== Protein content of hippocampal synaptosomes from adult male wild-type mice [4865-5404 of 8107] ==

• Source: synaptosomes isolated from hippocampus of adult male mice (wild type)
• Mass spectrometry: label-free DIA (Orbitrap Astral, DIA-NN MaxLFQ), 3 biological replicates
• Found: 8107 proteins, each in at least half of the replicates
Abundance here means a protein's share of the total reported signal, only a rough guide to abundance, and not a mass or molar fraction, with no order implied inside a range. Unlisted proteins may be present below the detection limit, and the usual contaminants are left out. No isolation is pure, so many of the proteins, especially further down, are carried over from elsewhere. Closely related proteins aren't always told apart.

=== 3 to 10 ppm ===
gene name	accession	known location
Aatk	Q80YE4	membrane and cytoplasm
Abcc4	E9Q236	basolateral cell membrane and apical cell membrane
Abhd17a	Q99JW1	cell membrane and endosome membrane
Abhd8	Q8R0P8	cytoplasm
Abtb3	Q6GQW0	membrane
Acat3	Acat3	
Acox3	Q9EPL9	peroxisome
Adcy6	Q01341	cell membrane and cell projection
Adra2a	Q01338	cell membrane
Afap1	Q80YS6	cytoplasm and cytoskeleton
Aftph	Q80WT5	cytoplasm and perinuclear region
Ago3	Q8CJF9	cytoplasm and p-body
Agtpbp1	Q641K1	cytoplasm and cytosol
Ahsg	P29699	secreted
Aifm2	Q8BUE4	lipid droplet and cell membrane
Akap13	E9Q394	cytoplasm and cytosol
Akap9	Q70FJ1	Golgi and cytoplasm
Alg10b	Q3UGP8	endoplasmic reticulum
Alg9	Q8VDI9	endoplasmic reticulum
Ankle2	Q6P1H6	endoplasmic reticulum
Anxa4	P97429	zymogen granule membrane
Ap1ar	Ap1ar	
Ap5s1	Q9D742	cytoplasm and cytosol
Arap1	Q4LDD4	cytoplasm and Golgi
Arg2	O08691	mitochondrion
Arhgap25	Q8BYW1	
Arhgap31	A6X8Z5	cell projection and lamellipodium
Arhgap33	Q80YF9	cell membrane
Arl10	Q9QXJ4	
Arl2bp	Q9D385	cytoplasm and mitochondrion
Arl5b	Q9D4P0	
Arpp21	Q9DCB4	cytoplasm
Arrb2	Q91YI4	cytoplasm and nucleus
Asic2	Q925H0	cell membrane
Atg4c	Q811C2	cytoplasm
Atp1a4	Q9WV27	cell membrane
Atp6v0e2	Q91XE7	membrane and cytoplasmic vesicle
Atpaf2	Q91YY4	mitochondrion
Atrnl1	Q6A051	cell membrane
Azi2	Q9QYP6	cytoplasm
B3galt6	Q91Z92	Golgi
B3glct	Q8BHT6	endoplasmic reticulum
B630019K06Rik	B630019K06Rik	
Baalc	Q8VHV1	cytoplasm and synapse
Bag2	Q91YN9	
Baiap3	Q80TT2	cytoplasm and cytosol
Bbs1	Q3V3N7	cell projection and cilium membrane
Bbs2	Q9CWF6	cell projection and cilium membrane
Bccip	Q9CWI3	nucleus and cytoplasm
Bclaf1	Q8K019	cytoplasm and nucleus
Bok	O35425	mitochondrion and endoplasmic reticulum
C1ql2	Q8CFR0	secreted
Ca10	P61215	
Ca11	O70354	secreted
Cacng4	Q9JJV4	cell membrane
Capn7	Q9R1S8	nucleus
Carmil3	Q3UFQ8	cytoplasm and cell membrane
Caskin2	Q8VHK1	cytoplasm
Casp1	P29452	cytoplasm and cell membrane
Cbx1	P83917	nucleus
Cdc16	Q8R349	
Cdc27	A2A6Q5	nucleus and cytoplasm
Cdh4	P39038	cell membrane
Cdk16	Q04735	cytoplasm and cytoplasmic vesicle
Cebpzos	Q8BTE5	mitochondrion
Celf3	Q8CIN6	nucleus and cytoplasm
Chat	Q03059	
Chrm3	Q9ERZ3	cell membrane and postsynaptic cell membrane
Cirbp	P60824	nucleus and nucleoplasm
Ckm	P07310	cytoplasm
Clcc1	Q99LI2	endoplasmic reticulum
Cldn1	O88551	cell junction and tight junction
Clip4	Q8CI96	
Clns1a	Q61189	cytoplasm and cytosol
Cluh	Q5SW19	cytoplasm and cytoplasmic granule
Cnbp	P53996	nucleus and cytoplasm
Cnot10	Q8BH15	cytoplasm and nucleus
Cnot11	Q9CWN7	cytoplasm and nucleus
Cnot2	Q8C5L3	cytoplasm and nucleus
Cnot3	Q8K0V4	nucleus and cytoplasm
Cog1	Q9Z160	Golgi
Cog7	Q3UM29	Golgi
Commd1	Q8K4M5	nucleus and cytoplasm
Commd8	Q9CZG3	cytoplasm and nucleus
Coq4	Q8BGB8	mitochondrion
Coq8b	Q566J8	mitochondrion and cytoplasm
Coro6	Q920M5	
Cpeb4	Q7TN98	cytoplasm and cell projection
Cptp	Q8BS40	cytoplasm and cytosol
Cracd	Q5PR69	cytoplasm and cytosol
Crb2	Q80YA8	apical cell membrane
Crhbp	Q60571	secreted
Csdc2	Q91YQ3	nucleus and cytoplasm
Cstpp1	Q8BHR8	cytoplasm and cytoskeleton
Ctnnal1	O88327	cytoplasm and cytoskeleton
Ctsc	P97821	lysosome
Ctss	O70370	lysosome and secreted
Cuedc1	Q8R3V6	
Cybc1	Q3TYS2	endoplasmic reticulum
Cybrd1	Q925G2	cell membrane and apical cell membrane
Cyp20a1	Q8BKE6	membrane
Cyp4f14	Q9EP75	endoplasmic reticulum and microsome membrane
Cyp4x1	Q6A152	endoplasmic reticulum and microsome membrane
D17h6s53e	Q9Z1R4	
Dact3	Q0PHV7	
Dapk3	O54784	nucleus and pml body
Dbh	Q64237	cytoplasmic vesicle and secretory vesicle lumen
Dcxr	Q91X52	membrane and apical cell membrane
Ddx19b	Ddx19b	
Ddx20	Q9JJY4	cytoplasm and nucleus
Dennd4c	A6H8H2	cytoplasmic vesicle membrane and cell membrane
Dffa	O54786	cytoplasm
Dgat1	Q9Z2A7	endoplasmic reticulum
Dicer1	Q8R418	cytoplasm
Dixdc1	Q80Y83	cell junction and focal adhesion
Dnajc10	Q9DC23	endoplasmic reticulum
Dnajc27	Q8CFP6	nucleus
Dnajc8	Q6NZB0	nucleus
Dnal1	Q05A62	cytoplasm and cytoskeleton
Dner	Q8JZM4	cell membrane
Dok6	Q2MHE5	
Dolk	Q8R2Y3	endoplasmic reticulum
Dph2	Q9CR25	
Dpy19l1	A6X919	endoplasmic reticulum
Dtnb	O70585	cytoplasm and postsynaptic density
Dtx3	Q80V91	cytoplasm
Dync2i2	Q5U4F6	cytoplasm and cytoskeleton
Efnb2	P52800	cell membrane and cell junction
Eftud2	O08810	nucleus
Ehd2	Q8BH64	cell membrane and membrane
Ei24	Q61070	nucleus and cytoplasm
Eif5a2	Q8BGY2	cytoplasm and nucleus
Elovl1	Q9JLJ5	endoplasmic reticulum
Elovl4	Q9EQC4	endoplasmic reticulum
Elp5	Q99L85	nucleus and cytoplasm
Emp2	O88662	Golgi and cell membrane
Enpp4	Q8BTJ4	cell membrane
Entpd3	Q8BFW6	cell membrane
Epg5	Q80TA9	cytoplasm and perinuclear region
Ephb1	Q8CBF3	cell membrane and early endosome membrane
Erg28	Q9ERY9	endoplasmic reticulum
Fam169a	Q5XG69	nucleus
Fam20b	Q8VCS3	Golgi
Fam98c	Fam98c	
Fars2	Q99M01	mitochondrion
Fbxo25	Q9D2Y6	nucleus
Fbxo7	Q3U7U3	cytoplasm and nucleus
Fbxw11	Q5SRY7	cytoplasm and nucleus
Fcgr1	P26151	cell membrane
Fdft1	P53798	endoplasmic reticulum
Fdx2	Q9CPW2	mitochondrion
Fez1	Q8K0X8	cytoplasm and cytoskeleton
Fgg	Q8VCM7	secreted
Fhip1b	Q3U2I3	
Fhip2a	Q8CDM8	
Fhit	O89106	cytoplasm and nucleus
Fig4	Q91WF7	endosome membrane
Fnbp1l	Q8K012	cytoplasm and cytoskeleton
Fndc10	A2A9Q0	membrane
Frmpd3	Frmpd3	
Frs2	Q8C180	membrane
Frs3	Q91WJ0	membrane
Fryl	Fryl	
Fuca2	Q99KR8	secreted
Gabrd	P22933	cell membrane
Gabrg3	P27681	postsynaptic cell membrane and cell membrane
Galnt2	Q6PB93	Golgi and secreted
Garnl3	Q3V0G7	
Gatad2b	Q8VHR5	nucleus and chromosome
Gbp9	Gbp9	
Gcc1	Q9D4H2	cytoplasm and Golgi
Gdpd2	Q9ESM6	cell membrane and cytoplasm
Gla	P51569	lysosome
Glmn	Q8BZM1	
Gm45837	Gm45837	
Gm56451	Gm56451	
Gna12	P27600	cell membrane and lateral cell membrane
Gne	Q91WG8	cytoplasm and cytosol
Golga5	Q9QYE6	Golgi
Gorasp1	Q91X51	Golgi
Gpc6	Q9R087	cell membrane and secreted
Grip1	Q925T6	membrane and cytoplasmic vesicle
Grip2	Grip2	
Grm8	P47743	cell membrane
Gsdme	Q9Z2D3	cell membrane and cytoplasm
Gstm2	P15626	cytoplasm
Gucy1a1	Q9ERL9	cytoplasm
Gulp1	Q8K2A1	cytoplasm
H6pd	Q8CFX1	endoplasmic reticulum
Hacl1	Q9QXE0	peroxisome
Hap1	O35668	cytoplasm and presynapse
Hbs1l	Q69ZS7	cytoplasm
Herc1	Herc1	
Hhatl	Q9D1G3	endoplasmic reticulum
Hist2h2aa1	Q6GSS7	nucleus and chromosome
Hlcs	Q920N2	cytoplasm and mitochondrion
Hmgcs2	P54869	mitochondrion
Hnrnph3	Hnrnph3	
Hs1bp3	Q3TC93	
Hsd17b7	O88736	endoplasmic reticulum
Hspb1	P14602	cytoplasm and nucleus
Hycc1	Q6P9N1	cytoplasm and cytosol
Iffo1	Q8BXL9	nucleus and nucleoplasm
Igf2r	Q07113	Golgi and endosome membrane
Inpp5b	Q8K337	cytoplasm and cytosol
Inppl1	Q6P549	cytoplasm and cytosol
Ipcef1	Q5DU31	cytoplasm and cell membrane
Irf2bp1	Q8R3Y8	nucleus
Itih2	Q61703	secreted
Itpkb	Itpkb	
Kbtbd2	G3X9X1	
Kcnj11	Q61743	membrane
Kctd3	Q8BFX3	cell membrane
Khnyn	Q80U38	
Kif16b	B1AVY7	cytoplasm and cytoskeleton
Kirrel3	Q8BR86	cell membrane and cell projection
Klhl20	Q8VCK5	cytoplasm and perinuclear region
Krit1	Q6S5J6	cytoplasm and cytoskeleton
Krt8	P11679	cytoplasm and nucleus
Larp6	Q8BN59	cytoplasm and nucleus
Lhfpl3	Q9CTN8	membrane
Limk1	P53668	cytoplasm and nucleus
Lmf1	Q3U3R4	endoplasmic reticulum
Lmnb1	P14733	nucleus
Lpcat1	Q3TFD2	endoplasmic reticulum and Golgi
Lpcat3	Q91V01	endoplasmic reticulum
Lrfn3	Q8BLY3	cell membrane and cell projection
Lrrc24	Q8BHA1	membrane
Lrrc75a	Q7TSF4	
Lrrtm3	Q8BZ81	cell membrane and postsynaptic cell membrane
Lrsam1	Q80ZI6	cytoplasm
Lsm2	O35900	nucleus
Luc7l2	Q7TNC4	nucleus and nucleoplasm
Lyn	P25911	cell membrane and nucleus
Lzts1	P60853	cytoplasm and cell membrane
Magi3	Q9EQJ9	cell membrane and cell junction
Man2a2	Q8BRK9	Golgi
Man2b2	O54782	secreted
Map3k10	Q66L42	
Map4k2	Q61161	cytoplasm and basolateral cell membrane
Map4k5	Q8BPM2	cytoplasm
Map9	Q3TRR0	cytoplasm and cytoskeleton
Mapk4	Q6P5G0	cytoplasm and nucleus
Mavs	Q8VCF0	mitochondrion and peroxisome
Mcf2l	Q64096	cytoplasm and cell membrane
Mcrip1	Q3UGS4	nucleus and cytoplasm
Megf8	P60882	membrane
Megf9	Q8BH27	membrane
Mepce	Q8K3A9	nucleus
Mest	Q07646	endoplasmic reticulum
Mettl16	Q9CQG2	nucleus and cytoplasm
Mfge8	P21956	membrane and secreted
Mgat2	Q921V5	Golgi
Mob2	Q8VI63	nucleus and cytoplasm
Mrpl20	Q9CQL4	mitochondrion
Mrpl32	Q9DCI9	mitochondrion
Mrpl50	Q8VDT9	mitochondrion
Mrpl51	Q9CPY1	mitochondrion
Mrpl55	Q9CZ83	mitochondrion
Mrps10	Q80ZK0	mitochondrion
Msto1	Q2YDW2	mitochondrion and cytoplasm
Mtif3	Q9CZD5	mitochondrion
Mtmr6	Q8VE11	cytoplasm and endoplasmic reticulum
Mvd	Q99JF5	cytoplasm
Naglu	Naglu	
Nanp	Q9CPT3	
Nasp	Q99MD9	cytoplasm and nucleus
Ncor2	Q9WU42	nucleus
Nek1	P51954	nucleus and cytoplasm
Nek4	Q9Z1J2	cytoplasm and cell projection
Nek9	Q8K1R7	cytoplasm and nucleus
Nelfcd	Q922L6	nucleus
Nemf	Q8CCP0	cytoplasm and cytosol
Niban1	Q3UW53	cytoplasm and membrane
Nkiras2	Q9CR56	cytoplasm
Noct	O35710	cytoplasm and nucleus
Npc2	Q9Z0J0	secreted and endoplasmic reticulum
Npl	Q9DCJ9	cytoplasm
Nprl2	Q9WUE4	lysosome
Nrip3	Q9JJR9	
Nsg1	Q62092	membrane and Golgi
Nsun2	Q1HFZ0	nucleus and nucleolus
Nt5c1a	A3KFX0	cytoplasm
Ntaq1	Q80WB5	cytoplasm and cytosol
Ntmt1	Q8R2U4	nucleus
Ntpcr	Q9CQA9	
Nudt14	Q9D142	cytoplasm
Nudt17	Q9CWD3	
Nup155	Q99P88	nucleus and nuclear pore complex
Nup188	Q6ZQH8	nucleus and nuclear pore complex
Nup93	Q8BJ71	nucleus and nuclear pore complex
Nxph1	Q61200	secreted
Oard1	Q8R5F3	nucleus and nucleoplasm
Ogfrl1	Q8VE52	
Otud7a	Q8R554	cytoplasm and nucleus
P4htm	Q8BG58	endoplasmic reticulum
Pak1ip1	Q9DCE5	nucleus and nucleolus
Pald1	P70261	cytoplasm and cytosol
Palm3	A2TJV2	cytoplasm and cell membrane
Pank2	Q7M753	cytoplasm and cytosol
Paqr4	Q9JJE4	Golgi
Parp1	P11103	chromosome and nucleus
Parvb	Q9ES46	cell junction and focal adhesion
Pbxip1	Q3TVI8	cytoplasm and cytoskeleton
Pcbd2	Q9CZL5	
Pcdha12	Pcdha12	
Pcdhb17	Pcdhb17	
Pcid2	Q8BFV2	cytoplasm and nucleus
Pcyt1a	P49586	cytoplasm and cytosol
Pdcd4	Q61823	nucleus and cytoplasm
Pde11a	P0C1Q2	cytoplasm and cytosol
Pde5a	Q8CG03	
Pde8a	O88502	
Pelo	Q80X73	cytoplasm
Pelp1	Q9DBD5	nucleus and nucleolus
Pfdn6	Q03958	
Pgk2	P09041	cytoplasm
Phax	Q9JJT9	nucleus and nucleoplasm
Pi4kb	Q8BKC8	endomembrane system and mitochondrion
Pianp	Q6P1B3	membrane
Pik3r2	O08908	
Pin4	Q9CWW6	nucleus and nucleolus
Pitpnm3	Q3UHE1	endomembrane system
Pja1	O55176	
Pja2	Q80U04	cytoplasm and cell membrane
Pla2g6	P97819	cytoplasm and cell membrane
Plek	Q9JHK5	
Plekhg5	Q66T02	cytoplasm and perinuclear region
Plekhm2	Q80TQ5	cytoplasm and lysosome
Plg	P20918	secreted
Plp2	Q9R1Q7	membrane
Pltp	P55065	secreted and nucleus
Pofut2	Q8VHI3	endoplasmic reticulum and Golgi
Polr2h	Q923G2	nucleus and nucleolus
Pon3	Q62087	secreted and extracellular space
Ppat	Q8CIH9	
Ppcs	Q8VDG5	
Ppih	Q9D868	nucleus and cytoplasm
Ppm1g	Q61074	nucleus and membrane
Ppp1r14a	Q91VC7	cytoplasm
Ppp1r16b	Q8VHQ3	cell membrane and nucleus
Ppp1r1b	Q60829	cytoplasm
Ppp2r2b	Q6ZWR4	cytoplasm and cytoskeleton
Ppp3cc	P48455	mitochondrion
Prelid1	Q8R107	mitochondrion
Prkci	Q62074	cytoplasm and membrane
Prmt3	Q922H1	cytoplasm and cytosol
Prpf3	Q922U1	nucleus
Prpf31	Q8CCF0	nucleus and cajal body
Prpf8	Q99PV0	nucleus
Prrc2b	Q7TPM1	
Psmg2	Q9EST4	nucleus
Ptar1	Ptar1	
Ptcd2	Q8R3K3	mitochondrion
Ptpn2	Q06180	endoplasmic reticulum and nucleus
Ptpn4	Q9WU22	cell membrane and cytoplasm
Ptprm	P28828	cell membrane
Qtrt1	Q9JMA2	cytoplasm and mitochondrion
Raf1	Q99N57	cytoplasm and cell membrane
Ranbp10	Q6VN19	cytoplasm and nucleus
Rasa2	P58069	cell membrane
Rasgrp2	Q9QUG9	cytoplasm and cytosol
Raver1	Q9CW46	nucleus and cytoplasm
Rbbp5	Q8BX09	nucleus
Rbm17	Q8JZX4	nucleus
Rbm25	B2RY56	nucleus and cytoplasm
Rbmxl1	Q91VM5	nucleus
Rc3h1	Q4VGL6	cytoplasm and p-body
Rcan2	Q9JHG2	
Rgs19	Q9CX84	membrane
Rictor	Q6QI06	cell membrane and endoplasmic reticulum
Rint1	Q8BZ36	cytoplasm and endoplasmic reticulum
Riox1	Q9JJF3	nucleus and nucleolus
Rnf112	Q96DY5	membrane and cytoplasm
Rnf114	Q9ET26	cytoplasm and nucleus
Rnf123	Q5XPI3	cytoplasm
Rnf126	Q91YL2	cytoplasm and nucleus
Rnf157	Q3TEL6	cytoplasm
Rnf25	Q9QZR0	cytoplasm
Rnf31	Q924T7	cytoplasm
Rngtt	O55236	nucleus
Rpp14	Q9CQH8	nucleus and nucleolus
Rprd1b	Q9CSU0	nucleus
Rps6ka3	P18654	nucleus and cytoplasm
Rrm2b	Q6PEE3	cytoplasm and nucleus
Rspry1	Q8BVR6	secreted
Rufy2	Q8R4C2	nucleus
Rundc3b	Q6PDC0	
Rwdd2a	Q9D9S3	
Samhd1	Q60710	nucleus and chromosome
Sap18b	Sap18b	
Sart3	Q9JLI8	nucleus and nucleoplasm
Scly	Q9JLI6	cytoplasm and cytosol
Scrib	Q80U72	cell membrane and cell junction
Scrn2	Q8VCA8	
Scyl1	Q9EQC5	cytoplasm and cytoskeleton
Sdsl	Q8R238	
Sec24a	Q3U2P1	cytoplasmic vesicle and copii-coated vesicle membrane
Sec61g	P60060	endoplasmic reticulum
Selenoo	Q9DBC0	mitochondrion
Septin10	Q8C650	cytoplasm and cytoskeleton
Setdb1	O88974	nucleus and chromosome
Sez6	Q7TSK2	cell membrane and cell projection
Sf3a2	Q62203	nucleus
Sf3b5	Q923D4	nucleus
Sh3rf1	Q69ZI1	cytoplasm and perinuclear region
Sh3rf3	Q8C120	
Shtn1	Q8K2Q9	perikaryon and cell projection
Slc15a2	Q9ES07	apical cell membrane and cytoplasmic vesicle
Slc25a13	Q9QXX4	mitochondrion
Slc25a26	Q5U680	mitochondrion
Slc25a30	Q9CR58	mitochondrion
Slc29a1	Q9JIM1	basolateral cell membrane and apical cell membrane
Slc43a2	Q8CGA3	cell membrane and basolateral cell membrane
Slc45a1	Q8BIV7	membrane
Slc6a4	Q60857	cell membrane and endomembrane system
Slc6a8	Q8VBW1	cell membrane and apical cell membrane
Slco2b1	Q8BXB6	cell membrane and basal cell membrane
Smarca4	Q3TKT4	nucleus
Smc3	Q9CW03	nucleus and chromosome
Smcr8	Q3UMB5	cytoplasm and nucleus
Smg1	Q8BKX6	nucleus and cytoplasm
Smg5	Q6ZPY2	cytoplasm and nucleus
Smim20	D3Z7Q2	mitochondrion and secreted
Smim26	Smim26	
Smpd2	O70572	cell membrane
Smpd4	Q6ZPR5	endoplasmic reticulum and Golgi
Snrnp200	Q6P4T2	nucleus
Snrnp70	Q62376	nucleus and nucleoplasm
Snrpd2	P62317	cytoplasm and cytosol
Sntb2	Q61235	membrane and cytoplasmic vesicle
Snu13	Q9D0T1	nucleus and nucleolus
Snx10	Q9CWT3	cytoplasm and endosome membrane
Snx14	Q8BHY8	lysosome and late endosome membrane
Snx19	Q6P4T1	early endosome membrane and cytoplasmic vesicle membrane
Snx7	Q9CY18	early endosome membrane
Soat1	Q61263	endoplasmic reticulum
Sorbs3	Q9R1Z8	cell junction and focal adhesion
Sox10	Q04888	cytoplasm and nucleus
Spry2	Q9QXV8	cytoplasm and cytoskeleton
Srpk1	O70551	cytoplasm and nucleus
Srrm2	Q8BTI8	nucleus
Ssbp2	Q9CYZ8	nucleus
Sst	P60041	secreted
Stard10	Q9JMD3	cell projection and cilium
Stard7	Q8R1R3	mitochondrion
Stat5b	P42232	cytoplasm and nucleus
Stk11ip	Q3TAA7	cytoplasm
Stk38	Q91VJ4	nucleus and cytoplasm
Stox2	Q499E5	
Sumo1	P63166	nucleus and cytoplasm
Supt5h	O55201	nucleus
Supt6h	Q62383	nucleus
Sybu	Q8BHS8	Golgi
Szt2	A2A9C3	lysosome and peroxisome
Tab1	Q8CF89	cytoplasm and cytosol
Tax1bp1	Q3UKC1	cytoplasm and mitochondrion
Tbc1d13	Q8R3D1	membrane and cytoplasm
Tbc1d22a	Q8R5A6	
Tbc1d23	Q8K0F1	Golgi and cytoplasmic vesicle
Tcf25	Q8R3L2	nucleus and cytoplasm
Tdrp	Q8C5P7	nucleus and cytoplasm
Tex264	E9Q137	endoplasmic reticulum and cytoplasmic vesicle
Tgoln1	Q62313	cell membrane and Golgi
Thnsl2	Q80W22	
Thoc3	Q8VE80	nucleus
Thtpa	Q8JZL3	cytoplasm
Tlcd1	Q99JT6	cell membrane
Tle4	Q62441	nucleus
Tle5	P63002	nucleus
Tmed5	Q9CXE7	endoplasmic reticulum and Golgi
Tmed8	Q3UHI4	
Tmem108	Q8BHE4	membrane and postsynaptic density
Tmem132e	Q6IEE6	membrane
Tmem198	Q8BG75	membrane and cell membrane
Tmem222	Q8BVA2	membrane and cell projection
Tmem254	P0DN89	membrane
Tmem63c	Q8CBX0	endoplasmic reticulum and cell membrane
Tmf1	B9EKI3	cytoplasm and nucleus
Tmppe	Tmppe	
Tmub1	Q9JMG3	membrane and postsynaptic cell membrane
Tnk2	O54967	cell membrane and nucleus
Tns3	Q5SSZ5	cell junction and focal adhesion
Top1	Q04750	nucleus and nucleolus
Top2b	Q64511	nucleus and nucleolus
Tpd52l1	O54818	
Tra2a	Q6PFR5	nucleus
Traf6	P70196	cytoplasm and cell cortex
Trak2	Trak2	
Tram1	Q91V04	endoplasmic reticulum
Trim37	Q6PCX9	chromosome and cytoplasm
Trip11	Trip11	
Trip12	G5E870	nucleus and nucleoplasm
Trmt1	Q3TX08	mitochondrion and nucleus
Trmt112	Q9DCG9	nucleus and nucleoplasm
Trmt61a	Q80XC2	nucleus
Trmu	Q9DAT5	mitochondrion
Trp53rka	Trp53rka	
Trpv4	Q9EPK8	cell membrane and apical cell membrane
Tsc22d1	P62500	cytoplasm and nucleus
Tspyl4	Q8VD63	
Ttbk1	Q6PCN3	cytoplasm
Ttc4	Q8R3H9	nucleus and nucleoplasm
Ttc9c	Q810A3	
Tvp23b	Q9D8T4	membrane
Txndc15	Q6P6J9	cell projection and cilium membrane
Tyw5	A2RSX7	
Ubac1	Q8VDI7	cytoplasm
Ube2b	P63147	cell membrane and nucleus
Ube2g1	P62254	
Ube3b	Q9ES34	postsynaptic density
Ubl7	Q91W67	
Ubr1	O70481	cytoplasm and cytosol
Uck1	P52623	
Unc13b	Q9Z1N9	cytoplasm and membrane
Unc45a	Q99KD5	cytoplasm and perinuclear region
Uprt	B1AVZ0	cytoplasm and nucleus
Use1	Q9CQ56	endoplasmic reticulum
Usp19	Q3UJD6	endoplasmic reticulum
Usp33	Q8R5K2	cytoplasm and perinuclear region
Uxs1	Q91XL3	Golgi
Vangl2	Q91ZD4	cell membrane
Vezt	Q3ZK22	cell membrane and cell projection
Vps37a	Q8CHS8	late endosome membrane and nucleus
Washc1	Q8VDD8	early endosome membrane and recycling endosome membrane
Wdr12	Q9JJA4	nucleus and nucleolus
Wdr5	P61965	nucleus
Wdr6	Q99ME2	cytoplasm
Wwox	Q91WL8	cytoplasm and nucleus
Xdh	Q00519	cytoplasm and peroxisome
Xpr1	Xpr1	
Ydjc	Q14BV6	
Yod1	Q8CB27	cytoplasm
Zdhhc3	Q8R173	Golgi
Zfand2b	Q91X58	endoplasmic reticulum
Zfpl1	Q9DB43	Golgi
Zfyve9	Zfyve9	
Znf326	O88291	nucleus
Znrd2	P56873	cytoplasm
Zranb2	Q9R020	nucleus